**Bos taurus LETM1, Mitochondrial proton/calcium exchanger protein [Q0VCA3]**

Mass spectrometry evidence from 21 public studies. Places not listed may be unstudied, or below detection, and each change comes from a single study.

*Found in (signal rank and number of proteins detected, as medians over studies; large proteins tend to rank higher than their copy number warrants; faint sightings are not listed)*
  kidney; #250 of 5200 (1 study)
  arcuate nucleus; #310 of 4300 (1 study)
  rumen wall; #130 of 560 (1 study)
  cerebral cortex; #210 of 1200 (1 study)
  blastocyst; #330 of 2200 (2 studies, 130 to 530)
  rumen epithelium; #460 of 3000 (1 study)
  testis; #760 of 4400 (1 study)
  cumulus cells; #620 of 2100 (1 study)
  corpus luteum; #570 of 1700 (1 study)
  MDBK cells (Bos taurus with Caprine alphaherpesvirus 1); #840 of 3100 (1 study)
  MDBK cells; #900 of 3100 (1 study)
  embryo; #680 of 1700 (1 study)
  granulosa cells; #1100 of 4100 (1 study)
  peripheral blood lymphocytes; #750 of 1900 (1 study)
  anterior pituitary; #1300 of 3800 (1 study)
  8-12 cell embryo; #880 of 1600 (1 study)
  sperm; #920 of 1700 (3 studies, 660 to 930)
  endometrial epithelial cells; #1000 of 1700 (1 study)
  myoblasts; #1700 of 4800 (1 study)

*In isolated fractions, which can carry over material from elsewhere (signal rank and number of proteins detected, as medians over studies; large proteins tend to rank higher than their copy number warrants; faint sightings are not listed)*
  heart, mitochondria; #200 of 3500 (1 study)

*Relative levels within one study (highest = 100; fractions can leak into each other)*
  blastocyst 100, 8-12 cell embryo 16, 4-6 cell embryo 7

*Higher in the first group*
  pregnancy month 1-2 vs estrous cycle day 8-12 [corpus luteum of German Fleckvieh dairy cows]: 1.8× (n=8)
  pregnancy month >7 vs month 1-2 [corpus luteum of German Fleckvieh dairy cows]: 2.2× (n=8)
  blastocyst vs 8-12 cell stage [pools of 4 in vivo-developed embryos from Holstein donor cows]: 6.8× (n=4)